Liprin-alpha (syd-2), Caenorhabditis elegans

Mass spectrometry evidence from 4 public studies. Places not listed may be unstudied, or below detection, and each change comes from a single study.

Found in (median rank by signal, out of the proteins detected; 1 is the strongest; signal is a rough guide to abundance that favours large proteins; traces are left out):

- adult worm	rank 310 of 1900 (1 study)
- young adult	rank 1900 of 4900 (1 study)
- L4 larva	rank 4000 of 6000 (1 study)

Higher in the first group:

- whole Caenorhabditis elegans worms | ufd-3 mutant vs wild type | 3.4-fold (n=3)

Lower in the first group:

- single whole aged Caenorhabditis elegans worms | mobility class C vs mobility class A | 2.2-fold (n=10)
- single whole aged Caenorhabditis elegans worms | mobility class C vs mobility class B | 2.1-fold (n=10)